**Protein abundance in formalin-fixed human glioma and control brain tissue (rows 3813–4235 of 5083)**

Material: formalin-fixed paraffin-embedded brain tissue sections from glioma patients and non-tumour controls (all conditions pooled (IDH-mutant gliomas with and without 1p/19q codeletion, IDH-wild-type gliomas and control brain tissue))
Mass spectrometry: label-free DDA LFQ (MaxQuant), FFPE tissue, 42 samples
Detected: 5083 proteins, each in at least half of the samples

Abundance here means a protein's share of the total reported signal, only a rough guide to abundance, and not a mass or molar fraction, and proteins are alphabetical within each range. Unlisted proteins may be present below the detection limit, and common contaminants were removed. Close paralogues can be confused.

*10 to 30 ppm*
ADHFE1
ADISSP
AKAP5
ANXA3
APIP
ARRB2
ATG2B
ATP5MC2/ATP5MC1/ATP5MC3
BCAS2
BRD4
BSDC1
C1R
CAV1
CBX1
CCDC43
CD276
CIAO2B
CNPY4
CPOX
CPSF1
CTNNA3
DAP3
DNAJC3
DPY19L1
DSC2
EFL1
EVI5L
FAM120B
FAM91A1
FBXO41
FGF12
FGF2
FRMD5
GLUD2
GMPR
GRID1
HABP4
HACE1
IFT27
IGF2R
ITPKA
JUP
KIF3C
LETMD1
LRRC14
MAN2B1
MAST3
MCM3
MCM4
MCMBP
MIX23
MMAA
MRPL23
MRPL39
NAGA
NAGLU
NUBPL
NUDT9
PANK2
PDS5A
PELO
PLCXD3
PLTP
POGLUT1
PPP1R18
RIMBP2
RNMT
RNPS1
ROCK1
RUNDC3A
SHC3
SLC24A2
SQOR
STRN4
SUMO1
TBCEL
TBL2
TBXAS1
TMEM201
TMX2
TOR1A
TSC1
UNC119B
UNC45A
UQCC2
WDR11
WDR35
WDR5
ZFYVE21

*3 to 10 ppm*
AAAS
ABCB6
ABCC4
ABRACL
ACAD11
ACTN4
ADCY5
ADPGK
AFM
AGFG2
AGO2
AKAP1
AKAP9
ALPL
AMDHD2
ANKRD13D
ANKRD29
ANO10
APOC1
ARHGAP32
ARHGAP39
ARHGEF1
ARHGEF10L
ARHGEF11
ARSA
ASCC3
ATG9A
ATRN
AUP1
BAALC
BABAM1
BPNT2
BRINP1
BRIX1
C6orf136
CACNA2D2
CALCRL
CAMSAP1
CASKIN2
CASP3
CBFB
CC2D1B
CCDC127
CCDC92
CCDC9B
CDK16
CDK4
CHAMP1
CHERP
CHI3L1
CIAO3
CLCN4
CLDND1
CLEC16A
CLEC3B
CLPX
CNDP1
CNR1
COG5
COL12A1
COL3A1
COMMD1
COMMD8
COQ10B
CPD
CPNE4
CPSF3
CRBN
CRNKL1
CRTC1
CTSG
CTSZ
CTTNBP2
CYP46A1
CYTH3
DAZAP1
DDX24
DENND4C
DENND5A
DERL1
DGUOK
DHX29
DIS3
DNAJC10
DNMT1
DOC2A
DPP8
DPY19L3
EDIL3
EDNRB
EHBP1
ELAC2
ELP2
EML4
ENPP4
ENY2
EPS8
FAAH
FADD
FAIM2
FAM171A2
FAM177A1
FAM3C
FBXO22
FHIP2A
FKBP9
FLYWCH2
FRRS1L
FRY
GABRA3
GABRB3
GAD1
GALE
GALNS
GATC
GBP2
GCSH
GDPGP1
GET1
GID8
GLMN
GOLPH3
GOLT1B
GPX3
GTF2F1
H2BC4
H6PD
HAX1
HCN1
HMGN1
HTATSF1
HYI
IGF1R
IGFBP5
IGFBP7
IGLON5
IGLV1-47
IK
ILKAP
IPO13
IRAG1
ISCU
ITGA1
ITGB3
KATNB1
KCMF1
KCND2
KDM1A
KIAA1549
KIF13B
KSR1
LACTB2
LARP7
LCLAT1
LIMS1
LIPA
LMAN2L
LMCD1
LMO7
LPCAT2
LRP1B
LRRC7
LRRFIP2
LSM1
LTN1
LUZP1
LY6H
MAIP1
MANEAL
MARCHF5
MAST1
MBD3
MFAP1
MFSD4A
MMGT1
MOB2
MOXD1
MPV17
MRPL14
MRPL21
MRPL24
MRPL43
MRPL44
MRPL45
MRPL50
MRPL9
MRPS14
MRPS30
MRPS31
MRPS5
MRPS6
MSRB2
MTMR6
MYO1F
NAA25
NDUFAF7
NELFCD
NELL2
NFIB
NOC3L
NOP9
NPEPL1
NUBP1
NUDT19
NUP153
NUP43
NUP58
OSCP1
PALS1
PCDH17
PDZD8
PECAM1
PES1
PEX5
PHAF1
PHLPP1
PI4KB
PIGK
PIK3CA
PIN4
PIPOX
PITPNM2
PKN2
PLOD1
PLXNA2
PNMA2
POLR2C
PPP1R10
PPP4R3A
PPP6R1
PRKAB1
PRKAB2
PRPS2
PRRC1
PSMG1
PTDSS2
PTPRC
RAB13
RAB29
RABGEF1
RABL3
RALBP1
RALYL
RAP2C
RBFOX1
RBM15
RBM26
RBMXL1
REEP6
RENBP
RETREG3
RGN
RGS10
RGS12
RHOT2
RIN1
RNF31
RPAP1
RPL36AL
RRP12
RTKN
S1PR1
SAA4
SCFD2
SCN3B
SERINC1
SERPINA4
SETD3
SF3B5
SF3B6
SGCD
SHOC2
SIN3A
SLC25A23
SLC25A27
SLC30A1
SLC35A4
SLC38A3
SLC39A10
SLC39A14
SLC6A9
SLC7A11
SMIM20
SMPD1
SREK1
SRSF5
STARD7
STAT6
STON2
STRIP1
STX16
SULT1A1/SULT1A2
SYNGR2
SYNPO2
SYTL4
TAPT1
TBC1D13
TBC1D23
TBL3
TCAF1
THOC2
THOC6
TIMM21
TIMM29
TIMMDC1
TLE3
TM7SF2
TMEM132E
TMEM163
TMEM35A
TMEM70
TMTC3
TPD52L1
TRAPPC2/TRAPPC2B
TRIM23
TRIM36
TRIM56
TTPAL
UBE2H
UBE2L6
UBE2Z
UQCC1
URM1
USP19
VAMP5
VIRMA
VPS36
WDR45B
WDR54
WRNIP1
XAB2
YTHDC1
ZC3H14
ZYG11B